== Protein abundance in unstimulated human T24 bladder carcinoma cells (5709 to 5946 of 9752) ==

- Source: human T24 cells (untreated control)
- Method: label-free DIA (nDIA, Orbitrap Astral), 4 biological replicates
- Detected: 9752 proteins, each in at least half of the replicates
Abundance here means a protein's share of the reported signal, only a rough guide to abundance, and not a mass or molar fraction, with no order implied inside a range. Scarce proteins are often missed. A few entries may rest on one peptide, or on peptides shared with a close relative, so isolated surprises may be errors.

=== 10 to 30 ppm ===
- AAGAB Alpha- and gamma-adaptin-binding protein p34 [Q6PD74]
- ABHD6 Monoacylglycerol lipase ABHD6 [Q9BV23]
- ADGRG6 Adhesion G-protein coupled receptor G6 [Q86SQ4]
- AFAP1L2 Actin filament-associated protein 1-like 2 [Q8N4X5]
- AGAP1 Arf-GAP with GTPase, ANK repeat and PH domain-containing protein 1 [Q9UPQ3]
- AGTPBP1 Cytosolic carboxypeptidase 1 [Q9UPW5]
- ALKBH4 Alpha-ketoglutarate-dependent dioxygenase alkB homolog 4 [Q9NXW9]
- ANKRD10 Ankyrin repeat domain-containing protein 10 [Q9NXR5]
- ANKRD27 Ankyrin repeat domain-containing protein 27 [Q96NW4]
- AP3M2 AP-3 complex subunit mu-2 [P53677]
- APBB2 Amyloid beta precursor protein binding family B member 2 [Q92870]
- APC Adenomatous polyposis coli protein [P25054]
- ASDURF ASNSD1 upstream open reading frame protein [L0R819]
- ASRGL1 Isoaspartyl peptidase/L-asparaginase [Q7L266]
- ATF2 Cyclic AMP-dependent transcription factor ATF-2 [P15336]
- ATG2A Autophagy-related protein 2 homolog A [Q2TAZ0]
- BBLN Bublin coiled-coil protein [Q9BUW7]
- BCKDHB 2-oxoisovalerate dehydrogenase subunit beta, mitochondrial [P21953]
- BECN1 Beclin-1 [Q14457]
- BLTP2 Bridge-like lipid transfer protein family member 2 [Q14667]
- BRAF Serine/threonine-protein kinase B-raf [P15056]
- BRI3BP BRI3-binding protein [Q8WY22]
- BRPF1 Peregrin [P55201]
- BRWD1 Bromodomain and WD repeat-containing protein 1 [Q9NSI6]
- BTD Biotinidase [P43251]
- C1GALT1 Glycoprotein-N-acetylgalactosamine 3-beta-galactosyltransferase 1 [Q9NS00]
- CALCOCO2 Calcium-binding and coiled-coil domain-containing protein 2 [Q13137]
- CAMLG Guided entry of tail-anchored proteins factor CAMLG [P49069]
- CAPN15 Calpain-15 [O75808]
- CBLB E3 ubiquitin-protein ligase CBL-B [Q13191]
- CCDC174 Coiled-coil domain-containing protein 174 [Q6PII3]
- CCDC88C Protein Daple [Q9P219]
- CCND1 G1/S-specific cyclin-D1 [P24385]
- CCNY Cyclin-Y [Q8ND76]
- CDKN2B Cyclin-dependent kinase 4 inhibitor B [P42772]
- CDR2 Cerebellar degeneration-related protein 2 [Q01850]
- CEP192 Centrosomal protein of 192 kDa [Q8TEP8]
- CHPF Chondroitin sulfate synthase 2 [Q8IZ52]
- CHSY1 Chondroitin sulfate synthase 1 [Q86X52]
- CIAO3 Cytosolic iron-sulfur assembly component 3 [Q9H6Q4]
- CKS1B Cyclin-dependent kinases regulatory subunit 1 [P61024]
- CNOT8 CCR4-NOT transcription complex subunit 8 [Q9UFF9]
- CRELD2 Protein disulfide isomerase CRELD2 [Q6UXH1]
- CRYBG1 Beta/gamma crystallin domain-containing protein 1 [Q9Y4K1]
- CRYL1 Lambda-crystallin homolog [Q9Y2S2]
- CYP4V2 Cytochrome P450 4V2 [Q6ZWL3]
- DCAF16 DDB1- and CUL4-associated factor 16 [Q9NXF7]
- DCUN1D4 DCN1-like protein 4 [Q92564]
- DDA1 DET1- and DDB1-associated protein 1 [Q9BW61]
- DDX11 ATP-dependent DNA helicase DDX11 [Q96FC9]
- DENND3 DENN domain-containing protein 3 [A2RUS2]
- DGKD Diacylglycerol kinase delta [Q16760]
- DLG5 Disks large homolog 5 [Q8TDM6]
- DNAJB14 DnaJ homolog subfamily B member 14 [Q8TBM8]
- DNLZ DNL-type zinc finger protein [Q5SXM8]
- DPYSL4 Dihydropyrimidinase-related protein 4 [O14531]
- DYM Dymeclin [Q7RTS9]
- E2F2 Transcription factor E2F2 [Q14209]
- EDIL3 EGF-like repeat and discoidin I-like domain-containing protein 3 [O43854]
- EML6 Echinoderm microtubule-associated protein-like 6 [Q6ZMW3]
- EPG5 Ectopic P granules protein 5 homolog [Q9HCE0]
- ERF ETS domain-containing transcription factor ERF [P50548]
- ESS2 Splicing factor ESS-2 homolog [Q96DF8]
- FAM168A Protein FAM168A [Q92567]
- FAM210B Protein FAM210B, mitochondrial [Q96KR6]
- FAM234A Protein FAM234A [Q9H0X4]
- FBXL8 F-box/LRR-repeat protein 8 [Q96CD0]
- FBXO30 F-box only protein 30 [Q8TB52]
- FER Tyrosine-protein kinase Fer [P16591]
- FOXC2 Forkhead box protein C2 [Q99958]
- GALK2 N-acetylgalactosamine kinase [Q01415]
- GAMT Guanidinoacetate N-methyltransferase [Q14353]
- GAN Gigaxonin [Q9H2C0]
- GATA6 Transcription factor GATA-6 [Q92908]
- GCFC2 Intron Large complex component GCFC2 [P16383]
- GLCE D-glucuronyl C5-epimerase [O94923]
- GNA12 Guanine nucleotide-binding protein subunit alpha-12 [Q03113]
- GNPAT Dihydroxyacetone phosphate acyltransferase [O15228]
- GOLGA1 Golgin subfamily A member 1 [Q92805]
- GTF2H3 General transcription factor IIH subunit 3 [Q13889]
- HERC5 E3 ISG15--protein ligase HERC5 [Q9UII4]
- HPS5 BLOC-2 complex member HPS5 [Q9UPZ3]
- IFI30 Gamma-interferon-inducible lysosomal thiol reductase [P13284]
- IFT20 Intraflagellar transport protein 20 homolog [Q8IY31]
- IFT56 Intraflagellar transport protein 56 [A0AVF1]
- ING2 Inhibitor of growth protein 2 [Q9H160]
- IPO13 Importin-13 [O94829]
- ITGA1 Integrin alpha-1 [P56199]
- ITGAE Integrin alpha-E [P38570]
- ITGB8 Integrin beta-8 [P26012]
- ITM2C Integral membrane protein 2C [Q9NQX7]
- JMJD1C Probable JmjC domain-containing histone demethylation protein 2C [Q15652]
- KBTBD7 Kelch repeat and BTB domain-containing protein 7 [Q8WVZ9]
- KCMF1 E3 ubiquitin-protein ligase KCMF1 [Q9P0J7]
- KCNAB2 Voltage-gated potassium channel subunit beta-2 [Q13303]
- KDM4B Lysine-specific demethylase 4B [O94953]
- KDM5A Lysine-specific demethylase 5A [P29375]
- KIDINS220 Kinase D-interacting substrate of 220 kDa [Q9ULH0]
- KLHL11 Kelch-like protein 11 [Q9NVR0]
- KRT23 Keratin, type I cytoskeletal 23 [Q9C075]
- KRT5 Keratin, type II cytoskeletal 5 [P13647]
- LGALSL Galectin-related protein [Q3ZCW2]
- LIG4 DNA ligase 4 [P49917]
- LMCD1 LIM and cysteine-rich domains protein 1 [Q9NZU5]
- LPIN3 Phosphatidate phosphatase LPIN3 [Q9BQK8]
- MAPK12 Mitogen-activated protein kinase 12 [P53778]
- MAPK7 Mitogen-activated protein kinase 7 [Q13164]
- MARF1 Meiosis regulator and mRNA stability factor 1 [Q9Y4F3]
- MBD1 Methyl-CpG-binding domain protein 1 [Q9UIS9]
- MCUB Calcium uniporter regulatory subunit MCUb, mitochondrial [Q9NWR8]
- MCUR1 Mitochondrial calcium uniporter regulator 1 [Q96AQ8]
- MED11 Mediator of RNA polymerase II transcription subunit 11 [Q9P086]
- MED6 Mediator of RNA polymerase II transcription subunit 6 [O75586]
- MED8 Mediator of RNA polymerase II transcription subunit 8 [Q96G25]
- MELTF Melanotransferrin [P08582]
- MEX3D RNA-binding protein MEX3D [Q86XN8]
- MICOS10 MICOS complex subunit MIC10 [Q5TGZ0]
- MIS18BP1 Mis18-binding protein 1 [Q6P0N0]
- MOB3A MOB kinase activator 3A [Q96BX8]
- MPLKIP M-phase-specific PLK1-interacting protein [Q8TAP9]
- MRPL57 Large ribosomal subunit protein mL63 [Q9BQC6]
- MT-CO3 Cytochrome c oxidase subunit 3 [P00414]
- MTMR10 Myotubularin-related protein 10 [Q9NXD2]
- MTMR12 Myotubularin-related protein 12 [Q9C0I1]
- MTMR9 Myotubularin-related protein 9 [Q96QG7]
- NABP2 SOSS complex subunit B1 [Q9BQ15]
- NADK NAD kinase [O95544]
- NCOA7 Nuclear receptor coactivator 7 [Q8NI08]
- NFKBIB NF-kappa-B inhibitor beta [Q15653]
- NFRKB Nuclear factor related to kappa-B-binding protein [Q6P4R8]
- NHSL1 NHS-like protein 1 [Q5SYE7]
- NKTR NK-tumor recognition protein [P30414]
- NSUN6 tRNA (cytosine(72)-C(5))-methyltransferase NSUN6 [Q8TEA1]
- NUDT10 Diphosphoinositol polyphosphate phosphohydrolase 3-alpha [Q8NFP7]
- NUDT12 NAD-capped RNA hydrolase NUDT12 [Q9BQG2]
- OPA3 Optic atrophy 3 protein [Q9H6K4]
- OSTM1 Osteopetrosis-associated transmembrane protein 1 [Q86WC4]
- OXSM 3-oxoacyl-[acyl-carrier-protein] synthase, mitochondrial [Q9NWU1]
- PARL Presenilin-associated rhomboid-like protein, mitochondrial [Q9H300]
- PATZ1 POZ-, AT hook-, and zinc finger-containing protein 1 [Q9HBE1]
- PCBD2 Pterin-4-alpha-carbinolamine dehydratase 2 [Q9H0N5]
- PCTP Phosphatidylcholine transfer protein [Q9UKL6]
- PEDS1 Plasmanylethanolamine desaturase 1 [A5PLL7]
- PFKFB2 6-phosphofructo-2-kinase/fructose-2,6-bisphosphatase 2 [O60825]
- PIGG GPI ethanolamine phosphate transferase 2, catalytic subunit [Q5H8A4]
- PIGO GPI ethanolamine phosphate transferase 3, catalytic subunit [Q8TEQ8]
- PKP4 Plakophilin-4 [Q99569]
- PLEKHA6 Pleckstrin homology domain-containing family A member 6 [Q9Y2H5]
- PLPP2 Phospholipid phosphatase 2 [O43688]
- PLXNA4 Plexin-A4 [Q9HCM2]
- POLG DNA polymerase subunit gamma-1 [P54098]
- POLG2 DNA polymerase subunit gamma-2 [Q9UHN1]
- POLR2J DNA-directed RNA polymerase II subunit RPB11-a [P52435]
- POLR3D DNA-directed RNA polymerase III subunit RPC4 [P05423]
- POLR3G DNA-directed RNA polymerase III subunit RPC7 [O15318]
- PPP1R9A Neurabin-1 [Q9ULJ8]
- PPP2R3A Serine/threonine-protein phosphatase 2A regulatory subunit B'' subunit alpha [Q06190]
- PPP3CC Serine/threonine-protein phosphatase 2B catalytic subunit gamma isoform [P48454]
- PRR14 Proline-rich protein 14 [Q9BWN1]
- PRUNE1 Exopolyphosphatase PRUNE1 [Q86TP1]
- PSMC3IP Homologous-pairing protein 2 homolog [Q9P2W1]
- PSRC1 Proline/serine-rich coiled-coil protein 1 [Q6PGN9]
- PTPRM Receptor-type tyrosine-protein phosphatase mu [P28827]
- RALGAPA1 Ral GTPase-activating protein subunit alpha-1 [Q6GYQ0]
- RECQL4 ATP-dependent DNA helicase Q4 [O94761]
- RHBDD2 Rhomboid domain-containing protein 2 [Q6NTF9]
- RIOK2 Serine/threonine-protein kinase RIO2 [Q9BVS4]
- ROMO1 Reactive oxygen species modulator 1 [P60602]
- RPS6KA2 Ribosomal protein S6 kinase alpha-2 [Q15349]
- RREB1 Ras-responsive element-binding protein 1 [Q92766]
- SAMD4B Protein Smaug homolog 2 [Q5PRF9]
- SDHC Succinate dehydrogenase cytochrome b560 subunit, mitochondrial [Q99643]
- SELENON Selenoprotein N [Q9NZV5]
- SH3RF1 E3 ubiquitin-protein ligase SH3RF1 [Q7Z6J0]
- SIDT2 SID1 transmembrane family member 2 [Q8NBJ9]
- SIRT5 NAD-dependent protein deacylase sirtuin-5, mitochondrial [Q9NXA8]
- SKA1 SKA complex subunit 1 [Q96BD8]
- SLBP Histone RNA hairpin-binding protein [Q14493]
- SLC17A5 Sialin [Q9NRA2]
- SLC25A44 Solute carrier family 25 member 44 [Q96H78]
- SLC2A14 Solute carrier family 2, facilitated glucose transporter member 14 [Q8TDB8]
- SLC35E1 Solute carrier family 35 member E1 [Q96K37]
- SLIT1 Slit homolog 1 protein [O75093]
- SPG11 Spatacsin [Q96JI7]
- SPHK2 Sphingosine kinase 2 [Q9NRA0]
- STK26 Serine/threonine-protein kinase 26 [Q9P289]
- SUOX Sulfite oxidase, mitochondrial [P51687]
- SUPT7L STAGA complex 65 subunit gamma [O94864]
- TAB2 TGF-beta-activated kinase 1 and MAP3K7-binding protein 2 [Q9NYJ8]
- TAF10 Transcription initiation factor TFIID subunit 10 [Q12962]
- TAF6L TAF6-like RNA polymerase II p300/CBP-associated factor-associated factor 65 kDa subunit 6L [Q9Y6J9]
- TCF12 Transcription factor 12 [Q99081]
- TENT4B Terminal nucleotidyltransferase 4B [Q8NDF8]
- TGFB1 Transforming growth factor beta-1 proprotein [P01137]
- TGFBRAP1 Transforming growth factor-beta receptor-associated protein 1 [Q8WUH2]
- TIMM29 Mitochondrial import inner membrane translocase subunit Tim29 [Q9BSF4]
- TM2D3 TM2 domain-containing protein 3 [Q9BRN9]
- TMEM115 Transmembrane protein 115 [Q12893]
- TMEM135 Transmembrane protein 135 [Q86UB9]
- TMEM181 Transmembrane protein 181 [Q9P2C4]
- TMEM87B Transmembrane protein 87B [Q96K49]
- TOR3A Torsin-3A [Q9H497]
- TRIM4 E3 ubiquitin-protein ligase TRIM4 [Q9C037]
- TRNAU1AP tRNA selenocysteine 1-associated protein 1 [Q9NX07]
- TSR3 18S rRNA aminocarboxypropyltransferase [Q9UJK0]
- TTC22 Tetratricopeptide repeat protein 22 [Q5TAA0]
- TTC39C Tetratricopeptide repeat protein 39C [Q8N584]
- TTL Tubulin--tyrosine ligase [Q8NG68]
- TTPAL Alpha-tocopherol transfer protein-like [Q9BTX7]
- TUT4 Terminal uridylyltransferase 4 [Q5TAX3]
- UBE2E1 Ubiquitin-conjugating enzyme E2 E1 [P51965]
- UBIAD1 UbiA prenyltransferase domain-containing protein 1 [Q9Y5Z9]
- UGGT2 UDP-glucose:glycoprotein glucosyltransferase 2 [Q9NYU1]
- UNK RING finger protein unkempt homolog [Q9C0B0]
- URGCP Up-regulator of cell proliferation [Q8TCY9]
- USP40 Ubiquitin carboxyl-terminal hydrolase 40 [Q9NVE5]
- USP46 Ubiquitin carboxyl-terminal hydrolase 46 [P62068]
- USP6NL USP6 N-terminal-like protein [Q92738]
- UTP23 rRNA-processing protein UTP23 homolog [Q9BRU9]
- VARS2 Valine--tRNA ligase, mitochondrial [Q5ST30]
- VKORC1 Vitamin K epoxide reductase complex subunit 1 [Q9BQB6]
- WDR41 WD repeat-containing protein 41 [Q9HAD4]
- WDR7 WD repeat-containing protein 7 [Q9Y4E6]
- WEE1 Wee1-like protein kinase [P30291]
- WWP2 NEDD4-like E3 ubiquitin-protein ligase WWP2 [O00308]
- YPEL5 Protein yippee-like 5 [P62699]
- ZCCHC17 Zinc finger CCHC domain-containing protein 17 [Q9NP64]
- ZDHHC20 Palmitoyltransferase ZDHHC20 [Q5W0Z9]
- ZEB1 Zinc finger E-box-binding homeobox 1 [P37275]
- ZFP36L2 mRNA decay activator protein ZFP36L2 [P47974]
- ZFYVE26 Zinc finger FYVE domain-containing protein 26 [Q68DK2]
- ZFYVE9 Zinc finger FYVE domain-containing protein 9 [O95405]
- ZHX2 Zinc fingers and homeoboxes protein 2 [Q9Y6X8]
- ZNF428 Zinc finger protein 428 [Q96B54]
- ZNF512B Zinc finger protein 512B [Q96KM6]
- ZNF800 Zinc finger protein 800 [Q2TB10]
- ZNF813 Zinc finger protein 813 [Q6ZN06]
- ZSWIM8 Zinc finger SWIM domain-containing protein 8 [A7E2V4]